# SUPT4H1 Transcription elongation factor SPT4, Homo sapiens (entries 1 to 200 of 400)

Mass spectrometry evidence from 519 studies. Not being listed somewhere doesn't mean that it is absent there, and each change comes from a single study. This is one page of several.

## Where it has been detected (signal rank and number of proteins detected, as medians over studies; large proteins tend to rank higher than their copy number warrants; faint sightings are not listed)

IMR-90 cells — #380 of 7500 (1 study)
stem cell-derived islets — #430 of 4700 (1 study)
OVCAR-3 cells — #710 of 6000 (2 studies, 660 to 760)
NIH:OVCAR-3 cells — #640 of 4900 (1 study)
HEL cells — #900 of 5500 (1 study)
LP-1 cells — #1200 of 8100 (1 study)
teratoma — #780 of 3400 (1 study)
OPM-2 cells — #1200 of 8100 (1 study)
QBI-293 cells — #1100 of 7000 (1 study)
Panc-1 cells — #1100 of 6200 (6 studies, 710 to 3900)
MD55A3 cells — #1300 of 7700 (1 study)
NLF cells — #1000 of 3600 (1 study)
lung adenocarcinoma cells — #1500 of 7100 (2 studies, 1300 to 1700)
SU.86.86 cells — #1600 of 7900 (1 study)
Merkel cell carcinoma xenograft tumor (Homo sapiens with Mus musculus) — #1900 of 11000 (1 study)
Flp-In 293 cells — #1600 of 7700 (1 study)
imBMEP-A cells — #1100 of 3500 (1 study)
epidermis — #940 of 2600 (1 study)
SK-MEL-147 cells — #1700 of 8000 (1 study)
SK-MEL-2 cells — #1700 of 8000 (1 study)
NBL-S cells — #1200 of 3900 (1 study)
H460 cells — #1500 of 6500 (1 study)
rectal cancer — #1200 of 4000 (1 study)
PSN1 cells — #1900 of 8900 (1 study)
colon organoids — #1700 of 7500 (1 study)
BLM cells — #1800 of 7700 (1 study)
melanoma — #1700 of 7300 (3 studies, 1700 to 4500)
Jurkat cells — #1600 of 6500 (12 studies, middle half 1400 to 1900)
H1299 cells — #1700 of 7300 (3 studies, 1600 to 4300)
HEK293 cells — #1700 of 6800 (36 studies, middle half 1400 to 2500)
PANC-1 and stellate cell co-culture — #990 of 2200 (1 study)
OVSAHO cells — #1500 of 5000 (1 study)
chronic lymphocytic leukemia cells — #1400 of 4000 (2 studies, 940 to 1800)
skin tumor — #1800 of 6500 (1 study)
skin fibroblasts — #1900 of 7300 (2 studies, 1700 to 2000)
SK-N-BE(2)-C cells — #1500 of 4700 (1 study)
SEM cells — #2000 of 8100 (1 study)
neural progenitor cells — #2000 of 7500 (2 studies, 1300 to 2700)
LPS141 cells — #2100 of 8200 (1 study)
HT-29 cells — #2300 of 9100 (3 studies, 2200 to 2500)
MM.1S cells — #2000 of 6800 (5 studies, 1300 to 4500)
peripheral blood mononuclear cells — #1800 of 5900 (2 studies, 1800 to 1900)
MV4-11 cells — #2100 of 7400 (3 studies, 1600 to 2100)
H1792 cells — #1300 of 2900 (1 study)
HT-1080 cells — #1700 of 4600 (2 studies, 1600 to 1800)
MelJuSo cells — #2000 of 6700 (1 study)
HEK293A cells — #1700 of 4400 (1 study)
aortic endothelial cells — #2300 of 8600 (1 study)
cultured adipocytes — #2000 of 6000 (1 study)
RD cells — #2200 of 7700 (2 studies, 1300 to 3100)
CHME3 cells — #1600 of 3800 (1 study)
neural stem cells — #2400 of 8400 (2 studies, 2300 to 2400)
A2780 cells — #2200 of 7300 (3 studies, 1700 to 2300)
A431 cells — #2300 of 7900 (3 studies, 950 to 2700)
T24 cells — #2000 of 6100 (2 studies, 1300 to 2800)
monocyte-derived macrophages — #2000 of 5800 (3 studies, 1700 to 3700)
Calu-3 cells (Homo sapiens with Severe acute respiratory syndrome coronavirus 2) — #2200 of 7400 (3 studies, 2000 to 3900)
VL-17A cells — #2000 of 6100 (1 study)
melanoma tumor — #1400 of 2700 (1 study)
pheochromocytoma cells — #1600 of 3600 (1 study)
brain endothelial cells — #2400 of 8500 (1 study)
medulloblastoma tumor — #2400 of 8300 (1 study)
CD4+ T cells — #2400 of 7700 (2 studies, 2200 to 2500)
HEK293T cells — #2100 of 6300 (28 studies, middle half 1400 to 2900)
lymphoma cell lines — #2600 of 9100 (1 study)
microglia — #2300 of 7200 (1 study)
iPSC-derived neurons — #2400 of 8100 (3 studies, 2000 to 4100)
kidney endothelial cells — #2500 of 8500 (1 study)
T cells — #1700 of 4100 (2 studies, 1300 to 2100)
HMEC-1 cells — #1600 of 3300 (1 study)
MEG-01 cells — #2300 of 7400 (1 study)
MCF-7 cells — #2300 of 7200 (13 studies, middle half 2000 to 2900)
U2OS cells — #2400 of 7600 (7 studies, 2000 to 4200)
SCaBER cells — #2000 of 5400 (1 study)
AMO-1 cells — #1400 of 2600 (1 study)
hTERT RPE-1 cells — #2200 of 6100 (2 studies, 1900 to 2400)
HAP1 cells — #2300 of 7000 (8 studies, middle half 1800 to 4100)
AGS cells — #2000 of 5300 (3 studies, 1600 to 2600)
lung endothelial cells — #2600 of 8500 (1 study)
cardiac endothelial cells — #2600 of 8400 (1 study)
OCI cells — #1500 of 2900 (1 study)
colorectal adenoma — #2300 of 6300 (2 studies, 1200 to 3300)
HEK293 Flp-In cells — #2700 of 8400 (1 study)
MDA-MB-468 cells — #3000 of 11000 (1 study)
hepatic progenitor cells — #1700 of 3400 (1 study)
HUVEC — #2800 of 8900 (2 studies, 2400 to 3200)
transplanted colon organoids — #2000 of 4700 (1 study)
liver endothelial cells — #2700 of 8400 (1 study)
Huh7 cells — #2600 of 7500 (8 studies, middle half 1700 to 2800)
MFM223 and MDA-MB-231 cells — #2500 of 6900 (1 study)
CD4+ CAR-T cells — #2200 of 5100 (1 study)
brain organoids (Homo sapiens with Oropouche virus) — #2200 of 5200 (1 study)
IMR-32 cells — #1800 of 3200 (1 study)
fibroblasts (Homo sapiens with Human betaherpesvirus 5) — #2600 of 6900 (1 study)
ES-2 cells — #2200 of 4800 (1 study)
induced regulatory T cells — #1900 of 3500 (1 study)
HL-60 cells — #2400 of 5600 (2 studies, 1800 to 3000)
MAST109 cells — #3000 of 8700 (1 study)
granulosa cells — #2400 of 5700 (1 study)
DLD-1 cells — #2300 of 5200 (6 studies, 1300 to 2900)
22Rv1 cells — #2400 of 5400 (4 studies, 1500 to 3700)
CD4+CCR6+ T cells — #2300 of 5000 (1 study)
K562 cells — #2700 of 7200 (14 studies, middle half 2000 to 3700)
BT-474 cells — #2500 of 6100 (3 studies, 2100 to 2900)
iPSC-derived retinal pigment epithelium — #2800 of 7600 (1 study)
blood outgrowth endothelial cells — #2900 of 8300 (1 study)
MIA PaCa-2 cells — #2700 of 6800 (5 studies, 1400 to 4400)
triple-negative breast cancer cells — #1500 of 2300 (1 study)
Flp-In T-REx 293 cells — #3000 of 8300 (1 study)
IGROV1 cells — #2300 of 5200 (1 study)
SH-SY5Y cells — #2800 of 7500 (12 studies, middle half 2100 to 3700)
bone marrow plasma cells — #1700 of 2800 (1 study)
patient-derived glioblastoma cells — #2100 of 4100 (1 study)
KURAMOCHI cells — #2300 of 5100 (1 study)
pluripotent stem cells — #2500 of 5600 (1 study)
SNU-387 cells — #2600 of 6300 (2 studies, 1900 to 3300)
ovarian tumor — #3000 of 8100 (2 studies, 2900 to 3100)
iPSC-derived cardiomyocytes — #2700 of 6500 (3 studies, 1900 to 2700)
KMS-34 cells — #2300 of 4700 (1 study)
NCI-H2030 cells — #2700 of 6500 (2 studies, 2100 to 3200)
UT-7 cells — #2500 of 5900 (1 study)
hepatocyte-like cells — #1900 of 3300 (1 study)
skin organoid epidermis — #2800 of 7100 (1 study)
H9 embryonic stem cells — #2300 of 4600 (1 study)
CaOV3 cells — #2400 of 5000 (1 study)
Calu-3 cells — #2900 of 7400 (2 studies, 2100 to 3700)
induced pluripotent stem cells — #3000 of 7800 (12 studies, middle half 1800 to 3400)
pancreatic cancer cell lines — #2000 of 3500 (1 study)
SCC-25 cells — #1900 of 3300 (1 study)
SUP-T1 cells — #1900 of 3100 (1 study)
RPE1 cells — #1800 of 2900 (1 study)
T-REx-293 cells — #2500 of 5200 (1 study)
KARPAS-45 cells — #2000 of 3400 (1 study)
HMC3 cells — #3100 of 8100 (2 studies, 1900 to 4300)
trophectoderm-like cells — #3200 of 8600 (1 study)
A549-ACE2 cells — #2600 of 5700 (1 study)
BJ-5ta cells — #2800 of 6400 (1 study)
RC-K8 cells — #3100 of 7800 (1 study)
THP-1 cells (Homo sapiens with Mycobacterium marinum) — #1900 of 3100 (1 study)
Huh7 cells (Homo sapiens with Severe acute respiratory syndrome coronavirus 2) — #2700 of 5900 (2 studies, 2300 to 3100)
SW620 cells — #2900 of 6500 (3 studies, 2200 to 5100)
293T cells (Homo sapiens with Severe acute respiratory syndrome coronavirus 2) — #3100 of 7600 (1 study)
NCI-H1650 cells — #2100 of 3300 (1 study)
U-87 MG cells — #3200 of 7900 (2 studies, 2500 to 3900)
A549-ACE2 cells (Homo sapiens with Severe acute respiratory syndrome-related coronavirus) — #2700 of 5700 (1 study)
Ramos cells — #2400 of 4500 (5 studies, 1600 to 3000)
EBC-1 cells — #2500 of 5000 (2 studies, 1500 to 3600)
A549-ACE2 cells (Homo sapiens with Severe acute respiratory syndrome coronavirus 2) — #2700 of 5700 (1 study)
KCNR cells — #3400 of 8700 (1 study)
colorectal tumor — #3600 of 10000 (1 study)
DU145 cells — #2800 of 6200 (2 studies, 2700 to 3000)
A549 cells — #2900 of 6300 (18 studies, middle half 1900 to 3600)
stratum corneum — #2200 of 3500 (1 study)
NCI-H23 cells — #2700 of 5400 (2 studies, 680 to 4700)
293T cells — #3200 of 7600 (1 study)
H441 cells — #3200 of 7700 (2 studies, 2200 to 4200)
RPMI-8226 cells — #2900 of 6200 (2 studies, 2600 to 3200)
K029A cells — #3000 of 6600 (1 study)
HFF-1 cells — #2700 of 5400 (3 studies, 2000 to 3500)
Huh7 xenograft tumor (Homo sapiens with Mus musculus) — #2400 of 4400 (1 study)
P12-ICHIKAWA cells — #2100 of 3300 (1 study)
iPSC-derived midbrain progenitor cells — #3000 of 6700 (1 study)
U1 cells (Homo sapiens with Human immunodeficiency virus 1) — #2900 of 6400 (1 study)
HCT116 cells — #3000 of 6500 (16 studies, middle half 2100 to 3500)
LS180 cells — #3800 of 11000 (1 study)
ECRF24 cells — #2100 of 3300 (1 study)
HepG2 cells — #3000 of 6700 (15 studies, middle half 2200 to 3500)
VCaP cells — #3100 of 7100 (1 study)
AML cells — #2900 of 6300 (2 studies, 2200 to 3700)
hematopoietic stem cells — #2200 of 3500 (1 study)
BE(2)-C cells — #3200 of 7400 (1 study)
LOUCY cells — #2200 of 3600 (1 study)
Mast97 cells — #3500 of 8700 (1 study)
ALL-SIL cells — #2100 of 3300 (1 study)
MO3.13 cells — #2100 of 3100 (1 study)
COR-L24 cells — #3400 of 8500 (1 study)
colon goblet cells — #3100 of 6800 (1 study)
kidney organoids — #2200 of 3500 (1 study)
naive T cells — #2700 of 5400 (1 study)
cardiac organoids — #3000 of 6600 (1 study)
THP-1 cells — #2800 of 5600 (10 studies, middle half 2400 to 3300)
PC-3 cells — #3200 of 7200 (6 studies, 1700 to 5200)
NCI-H1975 cells — #3300 of 7900 (1 study)
memory T cells — #2800 of 5500 (1 study)
LGG275 astrocytoma cells — #2700 of 5300 (1 study)
CCRF-CEM cells — #2300 of 3600 (1 study)
Caki-1 cells — #2200 of 3400 (1 study)
prostate cancer cells — #3500 of 8400 (2 studies, 2500 to 4500)
SK-OV-3 cells — #2700 of 4900 (2 studies, 2400 to 3000)
thoracic aorta — #3200 of 6800 (1 study)
medulloblastoma — #3400 of 7700 (2 studies, 2400 to 4300)
HPB-ALL cells — #2200 of 3200 (1 study)
Caki-2 cells — #2200 of 3300 (1 study)
embryoid bodies — #2600 of 4700 (1 study)
KYSE-270 cells — #3500 of 8300 (1 study)
activated CD4+ T cells — #2300 of 3400 (1 study)
A375 cells — #3100 of 6200 (9 studies, middle half 2400 to 3700)
HSC-6 cells — #2200 of 3200 (1 study)
HMy2.C1R cells — #3400 of 7700 (1 study)
PEER cells — #2300 of 3400 (1 study)